Dennd4a, DENN domain containing 4A in Rattus norvegicus

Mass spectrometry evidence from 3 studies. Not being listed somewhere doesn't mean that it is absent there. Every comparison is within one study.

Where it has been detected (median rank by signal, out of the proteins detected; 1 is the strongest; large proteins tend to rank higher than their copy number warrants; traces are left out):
- NR8383 cells; #4000 of 6000 (1 study)

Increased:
- morphine (10 mg/kg daily, 10 days) vs saline control, in liver microsomal fraction of adult male Wistar rats: 1.8-fold (n=3)

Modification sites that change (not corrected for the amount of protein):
- S1151 phosphorylation (D4A518): hyperosmotic stress vs untreated, in differentiated rat L6 myotubes: 3.1-fold higher (n=3)
- S1152 phosphorylation (D4A518): DNP vs untreated, in differentiated rat L6 myotubes: 2.2-fold higher (n=4)
- S1405 phosphorylation (D4A518): hyperosmotic stress vs untreated, in differentiated rat L6 myotubes: 1.6-fold higher (n=3)
- S1408 phosphorylation (D4A518): DNP vs untreated, in differentiated rat L6 myotubes: 1.9-fold higher (n=4)
- S1408 phosphorylation (D4A518): aripiprazole vs untreated, in differentiated rat L6 myotubes: 2.9-fold higher (n=4)
- S1411 phosphorylation (D4A518): DNP vs untreated, in differentiated rat L6 myotubes: 1.9-fold higher (n=4)
- S1411 phosphorylation (D4A518): aripiprazole vs untreated, in differentiated rat L6 myotubes: 3.7-fold higher (n=4)